# CBL E3 ubiquitin-protein ligase CBL in Chlorocebus sabaeus

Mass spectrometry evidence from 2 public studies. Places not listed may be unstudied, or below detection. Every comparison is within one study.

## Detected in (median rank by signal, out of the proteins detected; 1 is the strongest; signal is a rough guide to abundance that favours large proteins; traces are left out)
• Vero E6 cells (Chlorocebus sabaeus with Severe acute respiratory syndrome coronavirus 2): rank 2000 of 4300 (1 study)
• Vero E6 cells: rank 2000 of 4000 (1 study)
• COS-7 cells: rank 3600 of 7900 (1 study)